Adgre5, Adhesion G protein-coupled receptor E5 in Rattus norvegicus

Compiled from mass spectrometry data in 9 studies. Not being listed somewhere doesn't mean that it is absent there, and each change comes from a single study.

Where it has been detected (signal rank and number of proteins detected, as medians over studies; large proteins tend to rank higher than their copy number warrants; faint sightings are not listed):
- NR8383 cells — #1100 of 6000 (1 study)
- thymus — #1800 of 3800 (1 study)
- submandibular gland — #2400 of 4700 (1 study)
- atrial cardiomyocytes — #2500 of 4400 (1 study)
- cultured neuronal cells — #4200 of 6300 (1 study)
- bone marrow mesenchymal stromal cells — #4700 of 7300 (1 study)

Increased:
- 1 day of differentiation vs undifferentiated myoblasts, in membrane-enriched fraction of rat L6 myoblast cell line differentiated into myotubes: 1.6× (n=3)
- 3D spheroid culture vs 2D monolayer culture, in primary cells from DMBA-induced mammary tumours of female Wistar rats, expanded in culture: 6.3× (n=5)

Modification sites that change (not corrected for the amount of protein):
- S883 phosphorylation (A0A0G2JSI4): hyperosmotic stress vs untreated, in differentiated rat L6 myotubes: 6.2× higher (n=3)